# Effect of the fusicoccin derivative FC-NCPC on proteins captured by 14-3-3 epsilon from rat cortical neuron lysate

Fusicoccin-A is a fungal compound that binds at the interface between 14-3-3 proteins and some of their phosphorylated client proteins, stabilizing those complexes. FC-NCPC is a semisynthetic derivative designed for stronger binding to 14-3-3 complexes. The study found that such derivatives do not only stabilize 14-3-3 interactions but also inhibit some of them. Here, GST-tagged wild-type 14-3-3 epsilon was used to pull down proteins from lysates of embryonic rat cortical neurons in the presence of FC-NCPC or of the ethanol vehicle.

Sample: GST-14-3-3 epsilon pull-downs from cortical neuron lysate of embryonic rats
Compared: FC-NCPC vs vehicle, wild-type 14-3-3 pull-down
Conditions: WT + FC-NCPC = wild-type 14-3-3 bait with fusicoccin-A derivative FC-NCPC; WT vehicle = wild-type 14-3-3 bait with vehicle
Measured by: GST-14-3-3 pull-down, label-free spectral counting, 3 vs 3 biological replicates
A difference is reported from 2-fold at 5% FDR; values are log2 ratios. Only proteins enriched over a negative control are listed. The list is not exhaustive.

Of 777 proteins tested, none was higher and 1 lower in “WT + FC-NCPC” than in “WT vehicle”.

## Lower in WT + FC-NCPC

| gene | name | log2 ratio | same direction in |
| --- | --- | --- | --- |
| rCG_29130 | Afadin | -1.6 | 3/3 |

Afadin, a scaffold that links cell junctions to actin and acts as an effector of the small GTPase Rap1, is captured less in the presence of FC-NCPC. This suggests that the compound can weaken some 14-3-3 interactions as well as stabilize others. The effect is measured with compound added to lysate, not to living neurons.